**Homo sapiens SNIP1 (Smad nuclear-interacting protein 1) [Q8TAD8] (entries 1 to 165 of 330)**

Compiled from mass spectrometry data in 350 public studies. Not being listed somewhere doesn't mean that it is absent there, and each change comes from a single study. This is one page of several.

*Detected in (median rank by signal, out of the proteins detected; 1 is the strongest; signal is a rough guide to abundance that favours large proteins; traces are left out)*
- iPSC-derived midbrain progenitor cells — rank 1200 of 6700 (1 study)
- Flp-In T-REx 293 cells — rank 1600 of 8300 (1 study)
- NBL-S cells — rank 1300 of 3900 (1 study)
- OV231 cells — rank 2000 of 7200 (1 study)
- KM12 cells — rank 2100 of 6700 (1 study)
- A375R cells — rank 2000 of 5600 (1 study)
- NLF cells — rank 1600 of 3600 (1 study)
- CD4+ T cells — rank 2400 of 7700 (1 study)
- PEO1 cells — rank 2300 of 6300 (1 study)
- colon cancer cells — rank 2300 of 6100 (1 study)
- JJN-3 cells — rank 2700 of 8400 (1 study)
- KYSE-270 cells — rank 2800 of 8300 (1 study)
- AML cells — rank 2500 of 6600 (1 study)
- KBM-7 cells — rank 3000 of 7500 (1 study)
- EBC-1 cells — rank 2900 of 7100 (1 study)
- fibroblasts — rank 3000 of 7600 (1 study)
- MIA PaCa-2 cells — rank 2900 of 6800 (5 studies, 2700 to 4300)
- iPSC-derived retinal pigment epithelium — rank 3100 of 7600 (1 study)
- 143B cells — rank 2400 of 4500 (1 study)
- 2-cell embryo — rank 2800 of 6100 (1 study)
- cultured cancer cells — rank 3300 of 8300 (1 study)
- giant cell tumor of bone cells — rank 3000 of 7000 (1 study)
- osteosarcoma cells — rank 3100 of 7100 (1 study)
- A375 cells — rank 3100 of 7400 (6 studies, 1900 to 4800)
- CHME3 cells — rank 2300 of 3800 (1 study)
- Ishikawa cells — rank 3100 of 6800 (1 study)
- mammary xenograft tumor (Homo sapiens with Mus musculus) — rank 3400 of 8100 (1 study)
- MD55A3 cells — rank 3300 of 7700 (1 study)
- cancer cell lines — rank 3200 of 7300 (1 study)
- Merkel cell carcinoma xenograft tumor (Homo sapiens with Mus musculus) — rank 3900 of 11000 (1 study)
- NCI-H660 cells — rank 3800 of 9500 (1 study)
- SK-MEL-147 cells — rank 3500 of 8000 (1 study)
- COR-L24 cells — rank 3600 of 8500 (1 study)
- VL-17A cells — rank 3100 of 6100 (1 study)
- HMC3 cells — rank 3500 of 8100 (2 studies)
- BLM cells — rank 3500 of 7700 (1 study)
- 1BR3-hTERT cells — rank 3400 of 7400 (1 study)
- fibroblasts (Homo sapiens with Human betaherpesvirus 5) — rank 3300 of 6900 (1 study)
- DAOY cells — rank 3300 of 7000 (1 study)
- EGI-1 cells — rank 3100 of 5800 (1 study)
- MDA-MB-468 cells — rank 3300 of 6700 (3 studies, 2800 to 3800)
- colon organoids — rank 3500 of 7500 (1 study)
- T-ALL cells — rank 3500 of 7500 (1 study)
- N/TERT-1 keratinocytes — rank 3400 of 6900 (1 study)
- HFFF-TERT fibroblasts (Homo sapiens with Human betaherpesvirus 5) — rank 3600 of 7800 (1 study)
- LP-1 cells — rank 3700 of 8100 (1 study)
- 293T cells — rank 3600 of 7600 (1 study)
- SK-N-BE(2) cells (Homo sapiens with Human alphaherpesvirus 3) — rank 3100 of 5600 (1 study)
- bone marrow mesenchymal stem cells — rank 3500 of 7100 (1 study)
- embryonic stem cells — rank 4000 of 9300 (2 studies, 3600 to 4400)
- SU.86.86 cells — rank 3700 of 7900 (1 study)
- cerebral organoids — rank 3400 of 6900 (2 studies, 2600 to 4200)
- 293T cells (Homo sapiens with Severe acute respiratory syndrome coronavirus 2) — rank 3600 of 7600 (1 study)
- PSN1 cells — rank 3900 of 8900 (1 study)
- colorectal cancer organoids — rank 3300 of 6400 (1 study)
- SH-SY5Y cells — rank 3600 of 7500 (11 studies, middle half 3000 to 4100)
- SNU-423 cells — rank 3400 of 6600 (1 study)
- iPSC-derived cardiomyocytes — rank 4400 of 11000 (1 study)
- MEL202 R625G-DEG cells — rank 3700 of 7900 (1 study)
- NCI-H929 cells — rank 3900 of 8500 (1 study)
- HT-1080 cells — rank 3900 of 8500 (2 studies, 3500 to 4300)
- A431 cells — rank 3800 of 8000 (2 studies)
- naive T cells — rank 3100 of 5400 (1 study)
- Ramos cells — rank 3400 of 6600 (3 studies, 2700 to 3700)
- MEG-01 cells — rank 3600 of 7300 (2 studies, 2400 to 4900)
- Hs 578T cells — rank 3200 of 5500 (1 study)
- neural progenitor cells — rank 3700 of 7500 (2 studies, 3300 to 4100)
- Huh7 cells (Homo sapiens with Severe acute respiratory syndrome coronavirus 2) — rank 3700 of 7600 (1 study)
- memory T cells — rank 3200 of 5500 (1 study)
- iPSC-derived astrocytes — rank 3600 of 6900 (2 studies, 2400 to 4800)
- HCT116 cells — rank 3500 of 6700 (16 studies, middle half 3100 to 3800)
- LPS141 cells — rank 3500 of 6600 (1 study)
- Jurkat cells — rank 3800 of 7500 (8 studies, middle half 3400 to 4300)
- D283 Med cells — rank 4300 of 9600 (1 study)
- transplanted colon organoids — rank 3600 of 6700 (1 study)
- Huh7 cells — rank 3800 of 7500 (6 studies, 3600 to 6200)
- SK-N-BE(2) cells — rank 3300 of 5600 (1 study)
- SK-MEL-239 cells — rank 3000 of 4700 (1 study)
- TIG-3 cells — rank 3600 of 6700 (1 study)
- SET-2 cells — rank 3400 of 5900 (1 study)
- HL-60 cells — rank 3300 of 5500 (2 studies, 2600 to 3900)
- NALM-6 cells — rank 4000 of 8100 (1 study)
- HEK293T cells — rank 3800 of 7300 (17 studies, middle half 3600 to 4000)
- peripheral blood mononuclear cells — rank 3500 of 6100 (2 studies, 2800 to 4200)
- MOLT-4 cells — rank 3300 of 5600 (2 studies, 2900 to 3800)
- CD4+CCR6+ T cells — rank 3200 of 5000 (1 study)
- OVCAR-3 cells — rank 4200 of 8700 (2 studies, 2300 to 6100)
- HCT-15 cells — rank 3300 of 5400 (1 study)
- K562 cells — rank 3800 of 7300 (13 studies, middle half 3300 to 4600)
- intermediate monocytes — rank 2900 of 4100 (1 study)
- A549 cells (Homo sapiens with Influenza A virus) — rank 4200 of 8800 (2 studies, 2800 to 5700)
- iPSC-derived neurons — rank 4100 of 8200 (2 studies, 2500 to 5700)
- SK-MEL-2 cells — rank 4100 of 8000 (1 study)
- SW480 cells — rank 4100 of 8200 (2 studies, 4100 to 4200)
- H441 cells — rank 4000 of 7700 (2 studies, 3800 to 4200)
- LS180 cells — rank 4800 of 11000 (1 study)
- prostate cancer cells — rank 4500 of 9600 (1 study)
- HMy2.C1R cells — rank 4000 of 7700 (1 study)
- Hep3B2.1-7 cells — rank 3700 of 6600 (1 study)
- liver sinusoidal endothelial cells — rank 3800 of 6800 (1 study)
- BE(2)-C cells — rank 4000 of 7400 (1 study)
- OV81.2 cells — rank 3900 of 7200 (1 study)
- 1321N1 cells — rank 4800 of 11000 (1 study)
- MM.1S cells — rank 3900 of 6800 (5 studies, 3500 to 4400)
- MDA-MB-231 cells — rank 4100 of 7700 (7 studies, 3300 to 6100)
- SNU-C5 cells (Homo sapiens with Escherichia coli) — rank 4500 of 9100 (1 study)
- T-REx-293 cells — rank 4400 of 8900 (1 study)
- SW620 cells — rank 4200 of 7900 (1 study)
- HEL cells — rank 3500 of 5500 (1 study)
- neural stem cells — rank 4300 of 8400 (2 studies, 3800 to 4800)
- NCI-H2030 cells — rank 4200 of 7900 (1 study)
- H460 cells — rank 3800 of 6500 (1 study)
- SNU-C5 cells — rank 4200 of 8000 (1 study)
- foreskin fibroblasts — rank 4500 of 9000 (1 study)
- induced pluripotent stem cells — rank 4200 of 7800 (10 studies, middle half 3600 to 4400)
- MCF7 cells — rank 4000 of 7200 (11 studies, middle half 3600 to 4700)
- HFFF-TERT fibroblasts (Homo sapiens with human cytomegalovirus) — rank 3600 of 5800 (1 study)
- HEK293 cells — rank 4100 of 7400 (20 studies, middle half 3300 to 4500)
- HAP1 cells — rank 4200 of 7400 (6 studies, 3000 to 5500)
- cervical squamous cell carcinoma cells — rank 3900 of 6300 (1 study)
- monocyte-derived macrophages — rank 3800 of 6300 (2 studies, 3700 to 4000)
- HepG2 cells — rank 4400 of 8200 (9 studies, middle half 3300 to 4700)
- LNCaP cells — rank 4600 of 8800 (1 study)
- DKFZ-BT66 cells — rank 3700 of 5700 (1 study)
- HEL92.1.7 cells — rank 3700 of 5800 (1 study)
- U2OS cells — rank 4000 of 6700 (9 studies, middle half 3600 to 4300)
- BT-549 cells — rank 4200 of 7200 (2 studies, 3800 to 4600)
- hESC-derived organoids — rank 4200 of 7200 (1 study)
- T cells — rank 3600 of 5400 (1 study)
- UT-7 cells — rank 3800 of 5900 (1 study)
- THP-1 cells — rank 3900 of 6100 (6 studies, 2700 to 4900)
- mobilized peripheral blood CD34+ cells — rank 4500 of 8300 (1 study)
- jejunal enterocytes — rank 3900 of 6200 (1 study)
- choroid plexus organoids — rank 4000 of 6300 (1 study)
- K029A cells — rank 4100 of 6600 (1 study)
- pancreatic cancer cells — rank 4200 of 7000 (2 studies, 3000 to 5400)
- TT cells — rank 4500 of 8100 (1 study)
- SUM159PT cells — rank 4200 of 6800 (2 studies, 3500 to 4800)
- OPM-2 cells — rank 4500 of 8100 (1 study)
- prostate cancer organoids — rank 4300 of 7100 (1 study)
- Flp-In 293 cells — rank 4400 of 7700 (1 study)
- mesenchymal stem cells — rank 4200 of 6900 (2 studies, 3700 to 4700)
- OECM-1 cells — rank 4100 of 6700 (1 study)
- NCI-H1975 cells — rank 4500 of 7900 (1 study)
- NCI-H1568 cells — rank 4300 of 7200 (1 study)
- HaCaT cells (Homo sapiens with Human alphaherpesvirus 1) — rank 3900 of 5800 (1 study)
- glioblastoma cells — rank 4800 of 8700 (2 studies, 4500 to 5000)
- tumor — rank 4000 of 6200 (1 study)
- osteoblasts — rank 4300 of 7100 (1 study)
- RKO cells — rank 4300 of 7100 (4 studies, 3500 to 5000)
- JeKo-1 cells — rank 3800 of 5500 (1 study)
- AC16 cells — rank 4100 of 6500 (2 studies, 4000 to 4200)
- OE33 cells — rank 3800 of 5500 (1 study)
- HT-29 cells — rank 4700 of 8300 (4 studies, 3400 to 5800)
- PANC-1 cells — rank 4700 of 8200 (2 studies, 4200 to 5200)
- CD8+ CAR-T cells — rank 4100 of 6400 (1 study)
- urothelial cells — rank 4500 of 7500 (1 study)
- CD34+ hematopoietic stem/progenitor cells — rank 4300 of 7000 (1 study)
- EOL-1 cells — rank 4000 of 5900 (1 study)
- MCF7 and T47D cells — rank 4500 of 7400 (1 study)
- GP2d cells — rank 4300 of 6700 (1 study)
- U937 cells — rank 4100 of 6100 (4 studies, 3200 to 4200)
- cortical organoids — rank 4100 of 6100 (1 study)
- PC-3 cells — rank 4800 of 8300 (2 studies, 4400 to 5100)
- A549-ACE2 cells (Homo sapiens with Severe acute respiratory syndrome coronavirus 2) — rank 4200 of 6300 (1 study)